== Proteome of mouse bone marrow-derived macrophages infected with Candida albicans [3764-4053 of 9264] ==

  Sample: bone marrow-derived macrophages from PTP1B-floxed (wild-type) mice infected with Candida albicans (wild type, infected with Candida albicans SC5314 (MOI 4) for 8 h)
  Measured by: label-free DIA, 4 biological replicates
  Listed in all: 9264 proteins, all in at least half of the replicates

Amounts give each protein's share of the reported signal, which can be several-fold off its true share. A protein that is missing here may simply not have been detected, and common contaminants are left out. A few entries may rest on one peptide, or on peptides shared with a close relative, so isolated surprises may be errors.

Rank	Symbol	Accession	Protein name	Organism	Share (ppm)	Found in
3764	SMI1	A0A1D8PE53	Smi1p	Candida albicans	17	4/4
3765	Ciapin1	Q8WTY4	Anamorsin	Mus musculus	17	4/4
3766	SEC7	Q5ANF9	Arf family guanine nucleotide exchange factor	Candida albicans	17	4/4
3767	Myef2	Q8C854	Myelin expression factor 2	Mus musculus	17	4/4
3768	Ppfibp1	Q8C8U0	Liprin-beta-1	Mus musculus	17	4/4
3769	MRPL19	Q5AAS9	Mitochondrial 54S ribosomal protein YmL19	Candida albicans	17	4/4
3770	Pold1	P52431	DNA polymerase delta catalytic subunit	Mus musculus	17	4/4
3771	Slc43a2	Q8CGA3	Large neutral amino acids transporter small subunit 4	Mus musculus	17	4/4
3772	Slc4a7	Q8BTY2	Sodium bicarbonate cotransporter 3	Mus musculus	17	4/4
3773	Mad2l1	Q9Z1B5	Mitotic spindle assembly checkpoint protein MAD2A	Mus musculus	17	4/4
3774	STF2	A0A1D8PG09	Stf2p	Candida albicans	17	4/4
3775	Arhgap12	Q8C0D4	Rho GTPase-activating protein 12	Mus musculus	17	4/4
3776	BBC1	A0A1D8PE54	Bbc1p	Candida albicans	17	4/4
3777	Fip1l1	Q9D824	Pre-mRNA 3'-end-processing factor FIP1	Mus musculus	17	4/4
3778	Ca13	Q9D6N1	Carbonic anhydrase 13	Mus musculus	17	4/4
3779	orf19.13134	A0A1D8PQ60	CRAL-TRIO domain-containing protein	Candida albicans	17	4/4
3780	DRS1	Q5ACK7	ATP-dependent RNA helicase DRS1	Candida albicans	17	4/4
3781	Srrm1	Q52KI8	Serine/arginine repetitive matrix protein 1	Mus musculus	17	4/4
3782	OYE32	A0A1D8PMP0	Oye32p	Candida albicans	17	4/4
3783	Agpat4	Q8K4X7	1-acyl-sn-glycerol-3-phosphate acyltransferase delta	Mus musculus	17	4/4
3784	Il1rn	P25085	Interleukin-1 receptor antagonist protein	Mus musculus	17	4/4
3785	Ate1	Q9Z2A5	Arginyl-tRNA--protein transferase 1	Mus musculus	17	4/4
3786	ERV46	Q59X92	Endoplasmic reticulum-Golgi intermediate compartment protein	Candida albicans	17	4/4
3787	Tbc1d22a	Q8R5A6	TBC1 domain family member 22A	Mus musculus	17	4/4
3788	Abca7	Q91V24	ATP-binding cassette sub-family A member 7	Mus musculus	17	4/4
3789	Cmtr1	Q9DBC3	Cap-specific mRNA (nucleoside-2'-O-)-methyltransferase 1	Mus musculus	17	4/4
3790	Pik3cd	O35904	Phosphatidylinositol 4,5-bisphosphate 3-kinase catalytic subunit delta isoform	Mus musculus	17	4/4
3791	Mfsd10	Q9D2V8	Major facilitator superfamily domain-containing protein 10	Mus musculus	17	4/4
3792	Limd1	Q9QXD8	LIM domain-containing protein 1	Mus musculus	17	4/4
3793	orf19.7531	A0A1D8PRL3	NAD(P)-binding domain-containing protein	Candida albicans	17	4/4
3794	orf19.7357	A0A1D8PKB0	Phosphopantothenate--cysteine ligase	Candida albicans	17	4/4
3795	Bcl2l1	Q64373	Bcl-2-like protein 1	Mus musculus	17	4/4
3796	orf19.10653	A0A1D8PMM2	GYF domain-containing protein	Candida albicans	17	4/4
3797	Ndufs7	Q9DC70	NADH dehydrogenase [ubiquinone] iron-sulfur protein 7, mitochondrial	Mus musculus	17	4/4
3798	Babam1	Q3UI43	BRISC and BRCA1-A complex member 1	Mus musculus	17	4/4
3799	Mgat2	Q921V5	Alpha-1,6-mannosyl-glycoprotein 2-beta-N-acetylglucosaminyltransferase	Mus musculus	17	4/4
3800	Rad50	P70388	DNA repair protein RAD50	Mus musculus	17	4/4
3801	Uqcrq	Q9CQ69	Cytochrome b-c1 complex subunit 8	Mus musculus	17	4/4
3802	Lsm2	O35900	U6 snRNA-associated Sm-like protein LSm2	Mus musculus	17	4/4
3803	TIM9	Q59R24	Mitochondrial import inner membrane translocase subunit TIM9	Candida albicans	17	4/4
3804	Selenof	Q9ERR7	Selenoprotein F	Mus musculus	17	4/4
3805	Chmp1b1	Q99LU0	Charged multivesicular body protein 1B1	Mus musculus	17	4/4
3806	Tbc1d10b	Q8BHL3	TBC1 domain family member 10B	Mus musculus	17	4/4
3807	PLB3	A0A1D8PU17	Lysophospholipase	Candida albicans	17	4/4
3808	Nagpa	Q8BJ48	N-acetylglucosamine-1-phosphodiester alpha-N-acetylglucosaminidase	Mus musculus	17	4/4
3809	Dok3	Q9QZK7	Docking protein 3	Mus musculus	17	4/4
3810	Mt1	P02802	Metallothionein-1	Mus musculus	17	4/4
3811	Commd9	Q8K2Q0	COMM domain-containing protein 9	Mus musculus	17	4/4
3812	orf19.11278	Q5A693	Mitochondrial 54S ribosomal protein YmL11	Candida albicans	17	4/4
3813	Coq6	Q8R1S0	Ubiquinone biosynthesis monooxygenase COQ6, mitochondrial	Mus musculus	17	4/4
3814	URA4	Q5A1L8	dihydroorotase	Candida albicans	17	4/4
3815	ASR3	A0A1D8PH00	Asr3p	Candida albicans	17	4/4
3816	Aif1	O70200	Allograft inflammatory factor 1	Mus musculus	17	4/4
3817	Kif11	Q6P9P6	Kinesin-like protein KIF11	Mus musculus	17	4/4
3818	SDS24	Q5A744	Protein SDS23	Candida albicans	17	4/4
3819	Lsm6	P62313	U6 snRNA-associated Sm-like protein LSm6	Mus musculus	17	4/4
3820	Map4k4	P97820	Mitogen-activated protein kinase kinase kinase kinase 4	Mus musculus	17	4/4
3821	orf19.11504	Q5AK00	Uncharacterized protein	Candida albicans	17	4/4
3822	Strn3	Q9ERG2	Striatin-3	Mus musculus	17	4/4
3823	Sigmar1	O55242	Sigma non-opioid intracellular receptor 1	Mus musculus	17	4/4
3824	Dynll2	Q9D0M5	Dynein light chain 2, cytoplasmic	Mus musculus	17	4/4
3825	CDC53	Q5AJB7	Cullin	Candida albicans	17	4/4
3826	orf19.10251	Q5AF71	Putative phosphotransferase	Candida albicans	17	4/4
3827	Abcf3	Q8K268	ATP-binding cassette sub-family F member 3	Mus musculus	17	4/4
3828	Mrtfb	P59759	Myocardin-related transcription factor B	Mus musculus	17	4/4
3829	SAC1	A0A1D8PEV5	Phosphatidylinositol-3-phosphatase	Candida albicans	17	4/4
3830	Ssr3	Q9DCF9	Translocon-associated protein subunit gamma	Mus musculus	17	4/4
3831	Exosc10	P56960	Exosome complex component 10	Mus musculus	17	4/4
3832	Ptk2	P34152	Focal adhesion kinase 1	Mus musculus	16	4/4
3833	orf19.6604	A0A1D8PU09	Uncharacterized protein	Candida albicans	16	4/4
3834	Nt5c3a	Q9D020	Cytosolic 5'-nucleotidase 3A	Mus musculus	16	4/4
3835	Ube2t	Q9CQ37	Ubiquitin-conjugating enzyme E2 T	Mus musculus	16	4/4
3836	CDC28	P43063	Cyclin-dependent kinase 1	Candida albicans	16	4/4
3837	orf19.13997	A0A1D8PRB9	Arf family guanine nucleotide exchange factor	Candida albicans	16	4/4
3838	Fech	P22315	Ferrochelatase, mitochondrial	Mus musculus	16	4/4
3839	Efr3a	Q8BG67	Protein EFR3 homolog A	Mus musculus	16	4/4
3840	CMP1	A0A1D8PCA8	Serine/threonine-protein phosphatase	Candida albicans	16	4/4
3841	orf19.158	A0A1D8PJ61	Sucrase/ferredoxin domain-containing protein	Candida albicans	16	4/4
3842	Il16	O54824	Pro-interleukin-16	Mus musculus	16	4/4
3843	Uqcrh	P99028	Cytochrome b-c1 complex subunit 6, mitochondrial	Mus musculus	16	4/4
3844	GCD6	P87163	Translation initiation factor eIF2B subunit epsilon	Candida albicans	16	4/4
3845	Ctnnbl1	Q9CWL8	Beta-catenin-like protein 1	Mus musculus	16	4/4
3846	Dcun1d1	Q9QZ73	DCN1-like protein 1	Mus musculus	16	4/4
3847	Rfc2	Q9WUK4	Replication factor C subunit 2	Mus musculus	16	4/4
3848	Gcc2	Q8CHG3	GRIP and coiled-coil domain-containing protein 2	Mus musculus	16	4/4
3849	Utrn	E9Q6R7	E9Q6Utrophin	Mus musculus	16	4/4
3850	Sin3a	Q60520	Paired amphipathic helix protein Sin3a	Mus musculus	16	4/4
3851	Dnase1l1	Q9D7J6	Deoxyribonuclease-1-like 1	Mus musculus	16	4/4
3852	Lemd2	Q6DVA0	LEM domain-containing protein 2	Mus musculus	16	4/4
3853	Thoc1	Q8R3N6	THO complex subunit 1	Mus musculus	16	4/4
3854	DYN1	A0A1D8PK53	Dynein heavy chain, cytoplasmic	Candida albicans	16	4/4
3855	UBC13	Q5A513	E2 ubiquitin-conjugating protein	Candida albicans	16	4/4
3856	HYS2	Q5AK60	DNA-directed DNA polymerase delta subunit	Candida albicans	16	4/4
3857	orf19.10942	A0A1D8PPM1	DnaJ-related protein SCJ1	Candida albicans	16	4/4
3858	Chmp1a	Q921W0	Charged multivesicular body protein 1a	Mus musculus	16	4/4
3859	Rae1	Q8C570	mRNA export factor	Mus musculus	16	4/4
3860	Arfgap1	Q9EPJ9	ADP-ribosylation factor GTPase-activating protein 1	Mus musculus	16	4/4
3861	Elp3	Q9CZX0	Elongator complex protein 3	Mus musculus	16	4/4
3862	orf19.9604	Q5AD10	M-AAA protease subunit	Candida albicans	16	4/4
3863	ERG3	Q59VG6	Delta(7)-sterol 5(6)-desaturase ERG3	Candida albicans	16	4/4
3864	CHS3	A0A1D8PFK5	chitin synthase	Candida albicans	16	4/4
3865	Klc2	O88448	Kinesin light chain 2	Mus musculus	16	4/4
3866	Adap1	E9PY16	E9ArfGAP with dual PH domains 1	Mus musculus	16	4/4
3867	Rpa2	Q62193	Replication protein A 32 kDa subunit	Mus musculus	16	4/4
3868	PTC5	Q5A388	Type 2C protein phosphatase	Candida albicans	16	4/4
3869	ERG2	A0A1D8PCB9	C-8 sterol isomerase ERG2	Candida albicans	16	4/4
3870	Cct6b	Q61390	T-complex protein 1 subunit zeta-2	Mus musculus	16	4/4
3871	Ap1g2	O88512	AP-1 complex subunit gamma-like 2	Mus musculus	16	4/4
3872	Cdc42se2	Q8BGH7	CDC42 small effector protein 2	Mus musculus	16	4/4
3873	Uchl1	Q9R0P9	Ubiquitin carboxyl-terminal hydrolase isozyme L1	Mus musculus	16	4/4
3874	Wbp11	Q923D5	WW domain-binding protein 11	Mus musculus	16	4/4
3875	SHE3	Q5ABV6	SWI5-dependent HO expression protein 3	Candida albicans	16	4/4
3876	Bphl	Q8R164	Serine hydrolase BPHL	Mus musculus	16	4/4
3877	Sting1	Q3TBT3	Stimulator of interferon genes protein	Mus musculus	16	4/4
3878	Fam3c	Q91VU0	Protein FAM3C	Mus musculus	16	4/4
3879	orf19.12993	A0A1D8PPZ0	NADH dehydrogenase [ubiquinone] 1 beta subcomplex subunit 9	Candida albicans	16	4/4
3880	RNR22	A0A1D8PI17	Rnr22p	Candida albicans	16	4/4
3881	Tor1aip2	Q8BYU6	Torsin-1A-interacting protein 2	Mus musculus	16	4/4
3882	SAM51	A0A1D8PN01	Sam51p	Candida albicans	16	4/4
3883	Gatad2b	Q8VHR5	Transcriptional repressor p66-beta	Mus musculus	16	4/4
3884	Prkra	Q9WTX2	Interferon-inducible double-stranded RNA-dependent protein kinase activator A	Mus musculus	16	4/4
3885	orf19.7067	A0A1D8PQM5	RNA polymerase-associated protein CTR9	Candida albicans	16	4/4
3886	Tial1	P70318	Nucleolysin TIAR	Mus musculus	16	4/4
3887	Ssbp1	Q9CYR0	Single-stranded DNA-binding protein, mitochondrial	Mus musculus	16	4/4
3888	Psmg1	Q9JK23	Proteasome assembly chaperone 1	Mus musculus	16	4/4
3889	GGA2	A0A1D8PCX6	Phosphatidylinositol 4-phosphate-binding protein	Candida albicans	16	4/4
3890	Dnaja3	Q99M87	DnaJ homolog subfamily A member 3, mitochondrial	Mus musculus	16	4/4
3891	Commd4	Q9CQ02	COMM domain-containing protein 4	Mus musculus	16	4/4
3892	SSH1	A0A1D8PDL0	Ssh1p	Candida albicans	16	4/4
3893	Tdrd7	Q8K1H1	Tudor domain-containing protein 7	Mus musculus	16	4/4
3894	EMP70	Q5AF62	Transmembrane 9 superfamily member	Candida albicans	16	4/4
3895	TOS1	A0A1D8PJA8	Probable circularly permuted 1,3-beta-glucanase TOS1	Candida albicans	16	4/4
3896	Bles03	Q8VD62	UPF0696 protein C11orf68 homolog	Mus musculus	16	4/4
3897	MNS1	A0A1D8PD38	alpha-1,2-Mannosidase	Candida albicans	16	4/4
3898	orf19.9786	Q59Z54	Smr domain-containing protein	Candida albicans	16	4/4
3899	Chkb	O55229	Choline/ethanolamine kinase	Mus musculus	16	4/4
3900	Commd1	Q8K4M5	COMM domain-containing protein 1	Mus musculus	16	4/4
3901	Naa16	Q9DBB4	N-alpha-acetyltransferase 16, NatA auxiliary subunit	Mus musculus	16	4/4
3902	Ghitm	Q91VC9	Growth hormone-inducible transmembrane protein	Mus musculus	16	4/4
3903	Gdpd1	Q9CRY7	Lysophospholipase D GDPD1	Mus musculus	16	4/4
3904	Mthfd2	P18155	Bifunctional methylenetetrahydrofolate dehydrogenase/cyclohydrolase, mitochondrial	Mus musculus	16	4/4
3905	Fndc3b	Q6NWW9	Fibronectin type III domain-containing protein 3B	Mus musculus	16	4/4
3906	Rbms1	Q91W59	RNA-binding motif, single-stranded-interacting protein 1	Mus musculus	16	4/4
3907	Pofut2	Q8VHI3	GDP-fucose protein O-fucosyltransferase 2	Mus musculus	16	4/4
3908	orf19.11477	Q5AK26	Dolichyl-diphosphooligosaccharide--protein glycotransferase	Candida albicans	16	4/4
3909	Srsf9	Q9D0B0	Serine/arginine-rich splicing factor 9	Mus musculus	16	4/4
3910	TIM10	A0A1D8PLH1	Mitochondrial import inner membrane translocase subunit	Candida albicans	16	4/4
3911	orf19.8720	A0A1D8PNS2	Lactamase_B domain-containing protein	Candida albicans	16	3/4
3912	Rnf31	Q924T7	E3 ubiquitin-protein ligase RNF31	Mus musculus	16	4/4
3913	Commd7	Q8BG94	COMM domain-containing protein 7	Mus musculus	16	4/4
3914	VTC4	Q59PH5	Vacuolar transporter chaperone complex subunit 4	Candida albicans	16	4/4
3915	BLP1	P0CT51	Blood-induced peptide 1	Candida albicans	16	4/4
3916	Rsad2	Q8CBB9	S-adenosylmethionine-dependent nucleotide dehydratase RSAD2	Mus musculus	16	4/4
3917	Anks1a	P59672	Ankyrin repeat and SAM domain-containing protein 1A	Mus musculus	16	4/4
3918	Serpinb8	O08800	Serpin B8	Mus musculus	16	4/4
3919	Stam	P70297	Signal transducing adapter molecule 1	Mus musculus	16	4/4
3920	KEL1	Q5AB80	Kel1p	Candida albicans	16	4/4
3921	Yif1b	Q9CX30	Protein YIF1B	Mus musculus	16	4/4
3922	Commd10	Q8JZY2	COMM domain-containing protein 10	Mus musculus	16	4/4
3923	orf19.9362	Q59P08	Glyoxylate reductase	Candida albicans	16	4/4
3924	Hdac2	P70288	Histone deacetylase 2	Mus musculus	16	4/4
3925	orf19.8972	Q59YD2	DUF866 domain-containing protein	Candida albicans	16	4/4
3926	Csnk1d	Q9DC28	Casein kinase I isoform delta	Mus musculus	16	4/4
3927	Tanc1	Q0VGY8	Protein TANC1	Mus musculus	16	4/4
3928	Vps8	Q0P5W1	Vacuolar protein sorting-associated protein 8 homolog	Mus musculus	16	4/4
3929	Snapin	Q9Z266	SNARE-associated protein Snapin	Mus musculus	16	4/4
3930	orf19.11466	A0A1D8PP33	PhoD-like phosphatase domain-containing protein	Candida albicans	16	4/4
3931	Pum3	Q8BKS9	Pumilio homolog 3	Mus musculus	16	4/4
3932	Tmem167a	Q9CR64	Protein kish-A	Mus musculus	16	4/4
3933	RSM25	Q5AQ57	Small ribosomal subunit protein mS23	Candida albicans	16	4/4
3934	Dhx30	Q99PU8	ATP-dependent RNA helicase DHX30	Mus musculus	15	4/4
3935	PWP1	A0A1D8PLA3	rRNA-processing protein	Candida albicans	15	4/4
3936	Rab11a	P62492	Ras-related protein Rab-11A	Mus musculus	15	4/4
3937	Cep250	Q60952	Centrosome-associated protein CEP250	Mus musculus	15	4/4
3938	Mtco1	P00397	Cytochrome c oxidase subunit 1	Mus musculus	15	4/4
3939	Nudt16l1	Q8VHN8	Tudor-interacting repair regulator protein	Mus musculus	15	4/4
3940	PRA1	P87020	pH-regulated antigen PRA1	Candida albicans	15	4/4
3941	Prex1	Q69ZK0	Phosphatidylinositol 3,4,5-trisphosphate-dependent Rac exchanger 1 protein	Mus musculus	15	4/4
3942	Pofut1	Q91ZW2	GDP-fucose protein O-fucosyltransferase 1	Mus musculus	15	4/4
3943	Akr1e2	Q9DCT1	1,5-anhydro-D-fructose reductase	Mus musculus	15	4/4
3944	Psmb9	P28076	Proteasome subunit beta type-9	Mus musculus	15	4/4
3945	Agfg2	Q80WC7	Arf-GAP domain and FG repeat-containing protein 2	Mus musculus	15	4/4
3946	Tor1b	Q9ER41	Torsin-1B	Mus musculus	15	4/4
3947	Eipr1	Q8K0G5	EARP and GARP complex-interacting protein 1	Mus musculus	15	4/4
3948	Pspc1	Q8R326	Paraspeckle component 1	Mus musculus	15	4/4
3949	EHD3	Q5AI24	3-hydroxyisobutyryl-CoA hydrolase	Candida albicans	15	4/4
3950	CTN1	Q59T80	Carnitine O-acetyltransferase	Candida albicans	15	4/4
3951	orf19.9198	A0A1D8PJE6	RRM domain-containing protein	Candida albicans	15	4/4
3952	Os9	Q8K2C7	Protein OS-9	Mus musculus	15	4/4
3953	Raf1	Q99N57	RAF proto-oncogene serine/threonine-protein kinase	Mus musculus	15	4/4
3954	Rfc3	Q8R323	Replication factor C subunit 3	Mus musculus	15	4/4
3955	Lrrfip2	Q91WK0	Leucine-rich repeat flightless-interacting protein 2	Mus musculus	15	4/4
3956	Cdk14	O35495	Cyclin-dependent kinase 14	Mus musculus	15	4/4
3957	AFG3	Q5AJC2	AAA family ATPase	Candida albicans	15	4/4
3958	orf19.8214	A0A1D8PN05	Nrd1 complex RNA-binding subunit	Candida albicans	15	4/4
3959	Sqle	P52019	Squalene monooxygenase	Mus musculus	15	4/4
3960	Prrc2a	Q7TSC1	Protein PRRC2A	Mus musculus	15	4/4
3961	Zc3h6	Q8BYK8	Zinc finger CCCH domain-containing protein 6	Mus musculus	15	4/4
3962	RGI1	Q59KG2	Respiratory growth induced protein 1	Candida albicans	15	4/4
3963	Wdr82	Q8BFQ4	WD repeat-containing protein 82	Mus musculus	15	4/4
3964	Dctn5	Q9QZB9	Dynactin subunit 5	Mus musculus	15	4/4
3965	Cln8	Q9QUK3	Protein CLN8	Mus musculus	15	4/4
3966	Aqr	Q8CFQ3	RNA helicase aquarius	Mus musculus	15	4/4
3967	CAALFM_C503700CA/DPH5	P0CU37	Diphthine methyl ester synthase 2	Candida albicans	15	4/4
3968	orf19.12007	A0A1D8PCL4	MYG1 protein	Candida albicans	15	4/4
3969	Ppp4r3a	Q6P2K6	Serine/threonine-protein phosphatase 4 regulatory subunit 3A	Mus musculus	15	4/4
3970	Ints3	Q7TPD0	Integrator complex subunit 3	Mus musculus	15	4/4
3971	Hsd17b8	P50171	(3R)-3-hydroxyacyl-CoA dehydrogenase	Mus musculus	15	4/4
3972	CPY1	A0A1D8PRC2	Carboxypeptidase	Candida albicans	15	4/4
3973	RSM10	Q5ADT9	Small ribosomal subunit protein uS10m	Candida albicans	15	4/4
3974	Syngr2	O55101	Synaptogyrin-2	Mus musculus	15	4/4
3975	Stx3	Q64704	Syntaxin-3	Mus musculus	15	4/4
3976	Rabep2	Q91WG2	Rab GTPase-binding effector protein 2	Mus musculus	15	4/4
3977	orf19.9762	A0A1D8PHY7	AB hydrolase-1 domain-containing protein	Candida albicans	15	4/4
3978	Abhd16a	Q9Z1Q2	Phosphatidylserine lipase ABHD16A	Mus musculus	15	4/4
3979	PBS2	A0A1D8PKE2	Mitogen-activated protein kinase kinase	Candida albicans	15	4/4
3980	Gpaa1	Q9WTK3	GPI-anchor transamidase component GPAA1	Mus musculus	15	4/4
3981	APM1	Q5AJY4	Apm1p	Candida albicans	15	4/4
3982	Elac2	Q80Y81	Zinc phosphodiesterase ELAC protein 2	Mus musculus	15	4/4
3983	Adar	Q99MU3	Double-stranded RNA-specific adenosine deaminase	Mus musculus	15	4/4
3984	Blnk	Q9QUN3	B-cell linker protein	Mus musculus	15	4/4
3985	Srp14	P16254	Signal recognition particle 14 kDa protein	Mus musculus	15	4/4
3986	PGA52	Q59L72	Probable circularly permuted 1,3-beta-glucanase PGA52	Candida albicans	15	4/4
3987	Gga3	Q8BMI3	ADP-ribosylation factor-binding protein GGA3	Mus musculus	15	4/4
3988	Bri3bp	Q8BXV2	BRI3-binding protein	Mus musculus	15	4/4
3989	Hsd17b7	O88736	3-keto-steroid reductase/17-beta-hydroxysteroid dehydrogenase 7	Mus musculus	15	4/4
3990	Timm13	P62075	Mitochondrial import inner membrane translocase subunit Tim13	Mus musculus	15	4/4
3991	Micall2	Q3TN34	MICAL-like protein 2	Mus musculus	15	4/4
3992	SNF4	A0A1D8PQA6	AMP-activated serine/threonine-protein kinase regulatory subunit	Candida albicans	15	4/4
3993	Scrib	Q80U72	Protein scribble homolog	Mus musculus	15	4/4
3994	Baiap2	Q8BKX1	BAR/IMD domain-containing adapter protein 2	Mus musculus	15	4/4
3995	Acot8	P58137	Acyl-coenzyme A thioesterase 8	Mus musculus	15	4/4
3996	BEM2	Q5AGW7	Bem2p	Candida albicans	15	4/4
3997	Papola	Q61183	Poly(A) polymerase alpha	Mus musculus	15	4/4
3998	Armc10	Q9D0L7	Armadillo repeat-containing protein 10	Mus musculus	15	4/4
3999	UTR2	Q5AJC0	Crh-like protein UTR2	Candida albicans	15	4/4
4000	YCF1	A0A1D8PR42	ATP-binding cassette glutathione S-conjugate transporter	Candida albicans	15	4/4
4001	Nup88	Q8CEC0	Nuclear pore complex protein Nup88	Mus musculus	15	4/4
4002	Tbcc	Q8VCN9	Tubulin-specific chaperone C	Mus musculus	15	4/4
4003	PRS5	Q5A2L2	ribose-phosphate diphosphokinase	Candida albicans	15	4/4
4004	orf19.8604	A0A1D8PEV9	Mitochondrial 37S ribosomal protein MRPS5	Candida albicans	15	4/4
4005	DEF1	Q5AMM4	RNA polymerase II degradation factor 1	Candida albicans	15	4/4
4006	Ssh3	Q8K330	Protein phosphatase Slingshot homolog 3	Mus musculus	15	4/4
4007	HBR1	Q8TG40	Adenylate kinase isoenzyme 6 homolog HBR1	Candida albicans	15	4/4
4008	orf19.8027	Q59QC1	Mitochondrial 54S ribosomal protein YmL28	Candida albicans	15	4/4
4009	TSC13	A0A1D8PCD8	Trans-2-enoyl-CoA reductase (NADPH)	Candida albicans	15	4/4
4010	Tex10	Q3URQ0	Testis-expressed protein 10	Mus musculus	15	4/4
4011	Uprt	B1AVZ0	Uracil phosphoribosyltransferase homolog	Mus musculus	15	4/4
4012	Stard3	Q61542	StAR-related lipid transfer protein 3	Mus musculus	15	4/4
4013	Kif3a	P28741	Kinesin-like protein KIF3A	Mus musculus	15	4/4
4014	Mta3	Q924K8	Metastasis-associated protein MTA3	Mus musculus	15	4/4
4015	PXP2	Q5AJD6	Acyl-coenzyme A oxidase	Candida albicans	15	4/4
4016	GSH2	Q5A359	Glutathione synthetase	Candida albicans	15	4/4
4017	Gtpbp1	O08582	GTP-binding protein 1	Mus musculus	15	4/4
4018	Cpsf2	O35218	Cleavage and polyadenylation specificity factor subunit 2	Mus musculus	15	4/4
4019	Trappc6b	Q9D289	Trafficking protein particle complex subunit 6B	Mus musculus	15	4/4
4020	Lsm14a	Q8K2F8	Protein LSM14 homolog A	Mus musculus	15	4/4
4021	Psip1	Q99JF8	PC4 and SFRS1-interacting protein	Mus musculus	15	4/4
4022	Mpi	Q924M7	Mannose-6-phosphate isomerase	Mus musculus	15	4/4
4023	Ptpn18	Q61152	Tyrosine-protein phosphatase non-receptor type 18	Mus musculus	15	4/4
4024	Ube2j1	Q9JJZ4	Ubiquitin-conjugating enzyme E2 J1	Mus musculus	15	4/4
4025	PAM17	Q5AEM8	Presequence translocated-associated motor subunit PAM17, mitochondrial	Candida albicans	15	4/4
4026	Plgrkt	Q9D3P8	Plasminogen receptor (KT)	Mus musculus	15	4/4
4027	orf19.12108	A0A1D8PLE6	Thioredoxin-like_fold domain-containing protein	Candida albicans	15	4/4
4028	Nfu1	Q9QZ23	NFU1 iron-sulfur cluster scaffold homolog, mitochondrial	Mus musculus	15	4/4
4029	Pdhx	Q8BKZ9	Pyruvate dehydrogenase protein X component, mitochondrial	Mus musculus	15	4/4
4030	Nxf1	Q99JX7	Nuclear RNA export factor 1	Mus musculus	15	4/4
4031	Elp2	Q91WG4	Elongator complex protein 2	Mus musculus	15	4/4
4032	MXR1	Q5AD39	peptide-methionine (S)-S-oxide reductase	Candida albicans	15	4/4
4033	Rfc4	Q99J62	Replication factor C subunit 4	Mus musculus	15	4/4
4034	Mocs3	A2BDX3	Adenylyltransferase and sulfurtransferase MOCS3	Mus musculus	15	4/4
4035	Ppil1	Q9D0W5	Peptidyl-prolyl cis-trans isomerase-like 1	Mus musculus	15	4/4
4036	Tbc1d2b	Q3U0J8	TBC1 domain family member 2B	Mus musculus	15	4/4
4037	Dhrs7b	Q99J47	Dehydrogenase/reductase SDR family member 7B	Mus musculus	15	4/4
4038	Wdr77	Q99J09	Methylosome protein WDR77	Mus musculus	15	4/4
4039	Tbl3	Q8C4J7	Transducin beta-like protein 3	Mus musculus	15	4/4
4040	Dkc1	Q9ESX5	H/ACA ribonucleoprotein complex subunit DKC1	Mus musculus	15	4/4
4041	Cbr4	Q91VT4	3-oxoacyl-[acyl-carrier-protein] reductase	Mus musculus	15	4/4
4042	Gsk3a	Q2NL51	Glycogen synthase kinase-3 alpha	Mus musculus	15	4/4
4043	HGT2	Q59VZ0	Hgt2p	Candida albicans	15	4/4
4044	Rptor	Q8K4Q0	Regulatory-associated protein of mTOR	Mus musculus	15	4/4
4045	Gga2	Q6P5E6	ADP-ribosylation factor-binding protein GGA2	Mus musculus	15	4/4
4046	Bag1	Q60739	BAG family molecular chaperone regulator 1	Mus musculus	15	4/4
4047	Cul4a	Q3TCH7	Cullin-4A	Mus musculus	15	4/4
4048	RPN5	A0A1D8PP77	Proteasome regulatory particle lid subunit	Candida albicans	15	4/4
4049	Ttc1	Q91Z38	Tetratricopeptide repeat protein 1	Mus musculus	15	4/4
4050	Ppm1f	Q8CGA0	Protein phosphatase 1F	Mus musculus	15	4/4
4051	orf19.11860	Q5A006	Coatomer subunit zeta	Candida albicans	15	4/4
4052	orf19.11239	Q59M32	Mitochondrial 54S ribosomal protein YmL15	Candida albicans	15	4/4
4053	Chchd4	Q8VEA4	Mitochondrial intermembrane space import and assembly protein 40	Mus musculus	15	4/4